Homo sapiens Cyclin-dependent kinase 12 (CDK12) (entries 1 to 210 of 631)

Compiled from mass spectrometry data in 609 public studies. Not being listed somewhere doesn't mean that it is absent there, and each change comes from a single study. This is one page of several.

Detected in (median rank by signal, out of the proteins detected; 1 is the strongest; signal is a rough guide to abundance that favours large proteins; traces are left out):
* K029A cells [rank 550 of 6600 (1 study)]
* LNCaP AI cells [rank 580 of 6700 (1 study)]
* LS1034 cells [rank 770 of 7900 (1 study)]
* H1975 cells [rank 480 of 3000 (1 study)]
* JJN-3 cells [rank 800 of 8400 (1 study)]
* OECM-1 cells [rank 790 of 6700 (1 study)]
* KM12L4a cells [rank 750 of 5600 (1 study)]
* GSC456 glioblastoma stem cells [rank 840 of 7000 (1 study)]
* RC-K8 cells [rank 890 of 7800 (1 study)]
* cultured breast cell line [rank 900 of 6900 (1 study)]
* OCI-Ly1 cells [rank 1100 of 7900 (1 study)]
* T-ALL cells [rank 1000 of 7500 (1 study)]
* KBM-7 cells [rank 1100 of 7500 (1 study)]
* embryoid bodies [rank 1100 of 7200 (1 study)]
* RCC4 cells [rank 1000 of 6300 (1 study)]
* cultured cancer cells [rank 1200 of 8300 (1 study)]
* iPSC-derived neural stem cells [rank 510 of 1500 (1 study)]
* A549-ACE2 cells (Homo sapiens with Severe acute respiratory syndrome-related coronavirus) [rank 1000 of 5700 (1 study)]
* HLE-B3 cells [rank 920 of 4600 (1 study)]
* LM2 cells [rank 1200 of 7400 (1 study)]
* NALM-6 cells [rank 1300 of 8100 (1 study)]
* RKO cells [rank 1100 of 5900 (7 studies, 570 to 3700)]
* NCI-H929 cells [rank 1300 of 8500 (1 study)]
* H460 cells [rank 1000 of 4800 (2 studies, 400 to 1600)]
* TIG-3 cells [rank 1200 of 6700 (1 study)]
* KYSE-270 cells [rank 1400 of 8300 (1 study)]
* gastric cancer cell lines [rank 1400 of 7500 (1 study)]
* SK-BR-3 cells [rank 1200 of 5600 (3 studies, 1100 to 1300)]
* WM239A cells [rank 1400 of 7200 (1 study)]
* A549-ACE2 cells [rank 1200 of 5700 (3 studies, 1100 to 1300)]
* A549-ACE2 cells (Homo sapiens with Severe acute respiratory syndrome coronavirus 2) [rank 1300 of 5700 (3 studies, 1000 to 1300)]
* N/TERT-1 keratinocytes [rank 1400 of 6900 (1 study)]
* TEX cells [rank 1400 of 6800 (1 study)]
* SIG-M5 cells [rank 1300 of 5800 (1 study)]
* lung [rank 1400 of 6700 (4 studies, 290 to 5700)]
* HaCaT cells [rank 1600 of 8400 (3 studies, 1500 to 2900)]
* SU.86.86 cells [rank 1600 of 7900 (1 study)]
* A549 cells (Homo sapiens with Simian adenovirus Y25 with Severe acute respiratory syndrome coronavirus 2) [rank 1500 of 6400 (1 study)]
* KM12 cells [rank 1400 of 5500 (2 studies)]
* NB4 cells [rank 1500 of 6000 (1 study)]
* MEL202 R625G-DEG cells [rank 1700 of 7900 (1 study)]
* HSC-6 cells [rank 1100 of 3200 (1 study)]
* EOL-1 cells [rank 1500 of 5900 (1 study)]
* SKM-1 cells [rank 1500 of 6000 (1 study)]
* UT-7 cells [rank 1500 of 5900 (1 study)]
* RS4;11 cells [rank 1500 of 5800 (1 study)]
* Panc 10.05 cells [rank 1500 of 5500 (1 study)]
* breast [rank 1500 of 5900 (1 study)]
* fibroblasts (Homo sapiens with Human betaherpesvirus 5) [rank 1700 of 6900 (1 study)]
* SKOV3-IP1 cells [rank 1600 of 6300 (1 study)]
* OE33 cells [rank 1400 of 4600 (2 studies, 1200 to 1600)]
* SK-N-BE(2) cells [rank 1700 of 6600 (2 studies, 1600 to 1800)]
* HMy2.C1R cells [rank 1900 of 7700 (1 study)]
* OVCAR-8 cells [rank 1700 of 6000 (1 study)]
* COR-L24 cells [rank 2000 of 8500 (1 study)]
* SET-2 cells [rank 1700 of 5900 (1 study)]
* H1944 cells [rank 1100 of 2700 (1 study)]
* iPSC-derived neural stem cells (Homo sapiens with Dengue virus) [rank 850 of 1500 (1 study)]
* valve interstitial cells [rank 1900 of 7600 (1 study)]
* naive pluripotent stem cells [rank 1500 of 4300 (1 study)]
* OCI-AML5 cells [rank 1700 of 5900 (1 study)]
* Ishikawa cells [rank 1800 of 6800 (1 study)]
* HaCaT cells (Homo sapiens with Human alphaherpesvirus 1) [rank 1700 of 5800 (1 study)]
* iPSC-derived neural stem cells (Homo sapiens with Zika virus) [rank 870 of 1500 (1 study)]
* BT-549 cells [rank 1900 of 7000 (3 studies, 1500 to 3900)]
* A-498 cells [rank 1900 of 7400 (1 study)]
* HEL92.1.7 cells [rank 1700 of 5800 (1 study)]
* MV4-11 cells [rank 1800 of 6300 (6 studies, 1500 to 2600)]
* BT-474 cells [rank 1700 of 5800 (4 studies, 1500 to 2200)]
* head and neck squamous cell carcinoma tumor [rank 2200 of 9200 (1 study)]
* 1BR3-hTERT cells [rank 2000 of 7400 (1 study)]
* NCI-H1568 cells [rank 1900 of 7200 (1 study)]
* luminal progenitor cells [rank 1800 of 5800 (1 study)]
* HK-2 cells (Homo sapiens with Severe acute respiratory syndrome coronavirus 2) [rank 1500 of 4300 (1 study)]
* KG-1 cells [rank 1800 of 6000 (1 study)]
* SeAx cells [rank 1400 of 3500 (1 study)]
* ARPE-19 cells [rank 2100 of 8300 (1 study)]
* SCC-25 cells [rank 1300 of 3300 (1 study)]
* MM6 cells [rank 1800 of 5900 (1 study)]
* Flp-In T-REx 293 cells [rank 2100 of 8300 (1 study)]
* SEM cells [rank 2100 of 8100 (1 study)]
* urothelial tumoroids [rank 1500 of 3800 (1 study)]
* GAMG cells [rank 2000 of 7000 (2 studies, 1500 to 2400)]
* KG-1a cells [rank 1800 of 6000 (1 study)]
* AsPC-1 cells [rank 2000 of 6700 (1 study)]
* urothelial tumor cells [rank 1500 of 3700 (1 study)]
* KCNR cells [rank 2200 of 8700 (1 study)]
* D283 Med cells [rank 2300 of 9600 (1 study)]
* ML-2 cells [rank 1800 of 5800 (1 study)]
* THP-1 cells [rank 1900 of 5900 (8 studies, middle half 1500 to 2200)]
* TT cells [rank 2200 of 8100 (1 study)]
* foreskin fibroblasts [rank 2100 of 7200 (1 study)]
* SW1990 cells [rank 2000 of 7000 (1 study)]
* SD-1 cells [rank 1800 of 5700 (1 study)]
* OCI-AML2 cells [rank 1600 of 4400 (2 studies, 1600 to 1700)]
* GP2d cells [rank 1900 of 6200 (1 study)]
* OV81.2 cells [rank 2100 of 7200 (1 study)]
* HepG2 cells [rank 2100 of 7000 (16 studies, middle half 1300 to 2900)]
* PLB-985 cells [rank 1900 of 5900 (1 study)]
* MAST109 cells [rank 2400 of 8700 (1 study)]
* Kasumi-1 cells [rank 1700 of 4500 (3 studies, 910 to 2200)]
* A549 cells (Homo sapiens with Severe acute respiratory syndrome coronavirus 2) [rank 2000 of 6000 (2 studies, 1900 to 2100)]
* HCT-15 cells [rank 1900 of 5900 (2 studies, 1800 to 2100)]
* PL-21 cells [rank 1900 of 5700 (1 study)]
* Mast97 cells [rank 2400 of 8700 (1 study)]
* HT-29 cells [rank 2300 of 8300 (4 studies, 940 to 4200)]
* CD3+ T cells [rank 1400 of 3100 (1 study)]
* peripheral blood leukemia cells [rank 1900 of 5600 (3 studies, 1700 to 2000)]
* hESC-derived organoids [rank 2200 of 7200 (1 study)]
* iPSC-derived neural cells [rank 2300 of 8300 (1 study)]
* SW620 cells [rank 2100 of 6800 (3 studies, 380 to 4600)]
* NB1 cells [rank 2400 of 8300 (2 studies, 1300 to 3400)]
* LP-1 cells [rank 2300 of 8100 (1 study)]
* 1321N1 cells [rank 2700 of 11000 (1 study)]
* SNU-C5 cells (Homo sapiens with Escherichia coli) [rank 2500 of 9100 (1 study)]
* ME-1 cells [rank 2000 of 5800 (1 study)]
* MOLT-4 cells [rank 2000 of 5600 (2 studies, 1800 to 2200)]
* Mono-Mac-6 cells [rank 2000 of 6000 (1 study)]
* OVCAR-3 cells [rank 2500 of 8700 (2 studies, 2000 to 2900)]
* embryonic stem cells [rank 2200 of 7200 (5 studies, 1500 to 4300)]
* CuFi-5 cells [rank 1600 of 3700 (1 study)]
* MelJuso cells [rank 1600 of 3400 (1 study)]
* OCI-AML3 cells [rank 1800 of 4500 (2 studies, 1600 to 2000)]
* HEK293 cells [rank 2200 of 7000 (32 studies, middle half 1600 to 2700)]
* SNU-C5 cells [rank 2400 of 8000 (1 study)]
* bone marrow plasma cells [rank 1800 of 4400 (2 studies, 670 to 2900)]
* SK-MEL-28 cells [rank 2800 of 11000 (1 study)]
* OV231 cells [rank 2300 of 7200 (1 study)]
* T24 cells [rank 2400 of 7700 (2 studies, 2200 to 2500)]
* Calu-3 cells (Homo sapiens with Severe acute respiratory syndrome coronavirus 2) [rank 2300 of 7400 (4 studies, 1700 to 4100)]
* A549 cells (Homo sapiens with Influenza A virus) [rank 2300 of 7100 (4 studies, 890 to 5900)]
* iPSC-derived retinal pigment epithelium [rank 2400 of 7600 (1 study)]
* tumor [rank 2200 of 6200 (1 study)]
* SK-N-BE(2) cells (Homo sapiens with Human alphaherpesvirus 3) [rank 2000 of 5600 (1 study)]
* CD34+ hematopoietic stem/progenitor cells [rank 2300 of 7000 (1 study)]
* MOLM-13 cells [rank 2400 of 7600 (2 studies, 2000 to 2800)]
* lymphoma cell lines [rank 2600 of 9100 (1 study)]
* MCF7 and T47D cells [rank 2400 of 7400 (1 study)]
* HT-1080 cells [rank 2500 of 8200 (3 studies, 740 to 2900)]
* U-87 MG cells [rank 2500 of 7900 (2 studies, 1500 to 3500)]
* naive T cells [rank 2100 of 5400 (1 study)]
* testis [rank 2100 of 5700 (1 study)]
* HAP1 cells [rank 2400 of 7100 (10 studies, middle half 2200 to 3800)]
* SK-OV-3 cells [rank 1800 of 3900 (1 study)]
* stem cell-derived cerebral organoids [rank 2100 of 5600 (1 study)]
* SCaBER cells [rank 2100 of 5400 (1 study)]
* AML cells [rank 2300 of 6200 (2 studies, 2200 to 2400)]
* MD55A3 cells [rank 2500 of 7700 (1 study)]
* 293T cells [rank 2500 of 7600 (1 study)]
* HEK293T cells [rank 2200 of 5700 (34 studies, middle half 1400 to 3000)]
* 293T cells (Homo sapiens with Severe acute respiratory syndrome coronavirus 2) [rank 2500 of 7600 (1 study)]
* iPSC-derived neuronal cells [rank 2600 of 7600 (1 study)]
* LS180 cells [rank 3100 of 11000 (1 study)]
* PC-3 cells [rank 2600 of 7500 (4 studies, 1100 to 4900)]
* Jurkat cells [rank 2400 of 6500 (13 studies, middle half 1800 to 3100)]
* HCCLM3 cells [rank 2300 of 5800 (1 study)]
* BT-20 cells [rank 2700 of 8100 (1 study)]
* OCI cells [rank 1600 of 2900 (1 study)]
* PEO1 cells [rank 2400 of 6300 (1 study)]
* HPAC cells [rank 2400 of 6100 (1 study)]
* dermal microvascular endothelial cells [rank 2500 of 6700 (2 studies, 2500 to 2600)]
* acute myeloid leukemia cells [rank 2000 of 4300 (1 study)]
* VL-17A cells [rank 2400 of 6100 (1 study)]
* HMC3 cells [rank 2800 of 8100 (2 studies, 2200 to 3300)]
* DKFZ-BT66 cells [rank 2300 of 5700 (1 study)]
* memory T cells [rank 2300 of 5500 (1 study)]
* A549-hACE2 cells (Homo sapiens with Severe acute respiratory syndrome coronavirus 2) [rank 2600 of 6700 (1 study)]
* monocytes [rank 2000 of 3900 (1 study)]
* Merkel cell carcinoma xenograft tumor (Homo sapiens with Mus musculus) [rank 3300 of 11000 (1 study)]
* Huh7 cells (Homo sapiens with MERS coronavirus) [rank 2600 of 6900 (1 study)]
* THP-1 macrophages [rank 2400 of 5600 (3 studies, 2300 to 3700)]
* induced hepatocytes [rank 2400 of 5900 (1 study)]
* K562 cells [rank 2700 of 6900 (18 studies, middle half 2100 to 3100)]
* iPS cells [rank 2700 of 7100 (2 studies, 2600 to 2800)]
* OPM-2 cells [rank 2900 of 8100 (1 study)]
* HCT116 cells [rank 2500 of 6100 (20 studies, middle half 1500 to 2700)]
* giant cell tumor of bone cells [rank 2700 of 7000 (1 study)]
* SW480 cells [rank 2800 of 7400 (6 studies, 2100 to 4700)]
* glioblastoma cells [rank 2400 of 5400 (2 studies, 500 to 4300)]
* MM.1S cells [rank 2600 of 6400 (4 studies, 1700 to 3200)]
* EGI-1 cells [rank 2500 of 5800 (1 study)]
* Ramos cells [rank 2200 of 4500 (5 studies, 920 to 3500)]
* A549-hACE2 cells [rank 2700 of 6700 (1 study)]
* A549 cells (Homo sapiens with Human adenovirus C serotype 5) [rank 2500 of 5600 (1 study)]
* MDA-MB-231-LM2 cells [rank 2500 of 5600 (1 study)]
* MDA-MB-231 cells [rank 2600 of 6000 (16 studies, middle half 2000 to 3300)]
* A549 cells [rank 2700 of 6500 (21 studies, middle half 1600 to 3100)]
* BeWo b30 cells [rank 2100 of 4000 (1 study)]
* HEK293T cells (Homo sapiens with Severe acute respiratory syndrome coronavirus 2) [rank 2400 of 5200 (1 study)]
* NCI-H660 cells [rank 3200 of 9500 (1 study)]
* pancreatic neuroendocrine neoplasm [rank 2800 of 7000 (1 study)]
* low-grade serous ovarian cancer cells [rank 2000 of 3400 (1 study)]
* HFFF2 cells (Homo sapiens with Human betaherpesvirus 5) [rank 2800 of 6800 (1 study)]
* induced pluripotent stem cells [rank 3000 of 7700 (15 studies, middle half 2100 to 3900)]
* Huh7 cells (Homo sapiens with Severe acute respiratory syndrome coronavirus 2) [rank 2600 of 5900 (2 studies, 2300 to 2900)]
* peripheral blood AML blasts [rank 2500 of 5500 (1 study)]
* VCaP cells [rank 2900 of 7100 (1 study)]
* C-28/I2 cells [rank 2100 of 3800 (1 study)]
* mammary xenograft tumor (Homo sapiens with Mus musculus) [rank 3100 of 8100 (1 study)]
* SH-SY5Y cells [rank 3200 of 8600 (8 studies, middle half 2500 to 3800)]
* neutrophils [rank 1700 of 2500 (1 study)]
* SiHa cells (Homo sapiens with Human papillomavirus type 16) [rank 2200 of 3900 (1 study)]
* MCF-7 cells [rank 3000 of 7400 (13 studies, middle half 2200 to 4200)]
* Calu-3 cells [rank 3000 of 7400 (2 studies, 2100 to 3900)]
* LM3 cells [rank 2500 of 5300 (1 study)]
* T-REx-293 cells [rank 2900 of 7100 (2 studies, 2500 to 3400)]
* umbilical vein endothelial cells [rank 2800 of 6200 (2 studies, 1800 to 3700)]
* DKFZ-BT40 cells [rank 2700 of 5600 (1 study)]
* bone marrow mesenchymal stem cells [rank 3000 of 7100 (1 study)]
* MCF10A cells [rank 2900 of 6800 (4 studies, 1500 to 3700)]